# Bos taurus RPL32, Large ribosomal subunit protein eL32 [Q3SZQ6]

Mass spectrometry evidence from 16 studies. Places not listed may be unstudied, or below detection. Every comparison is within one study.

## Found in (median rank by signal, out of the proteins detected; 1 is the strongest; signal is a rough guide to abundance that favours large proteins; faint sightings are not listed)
myoblasts  rank 78 of 4800 (1 study)
granulosa cells  rank 130 of 4100 (1 study)
submandibular gland  rank 250 of 3100 (1 study)
endometrial epithelial cells  rank 340 of 1700 (1 study)
MDBK cells  rank 470 of 3100 (1 study)
MDBK cells (Bos taurus with Caprine alphaherpesvirus 1)  rank 510 of 3100 (1 study)
anterior pituitary  rank 660 of 3800 (1 study)
peripheral blood lymphocytes  rank 550 of 1900 (1 study)
rumen epithelium  rank 740 of 3000 (1 study)
blastocyst  rank 890 of 2200 (2 studies, 760 to 1000)
soft palate epithelial cells (Bos taurus with Foot-and-mouth disease virus)  rank 960 of 2400 (1 study)
testis  rank 1900 of 4400 (1 study)
kidney  rank 2100 of 5200 (1 study)

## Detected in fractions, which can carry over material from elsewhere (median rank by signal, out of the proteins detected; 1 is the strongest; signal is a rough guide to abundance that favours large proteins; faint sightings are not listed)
uterine fluid, extracellular vesicles  rank 140 of 1600 (2 studies)
heart, mitochondria  rank 800 of 3500 (1 study)

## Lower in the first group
conventional differentiation medium vs undifferentiated myoblasts in myoblast medium — primary bovine myoblast lines derived from skeletal muscle and expanded in culture — 1.9× (n=2)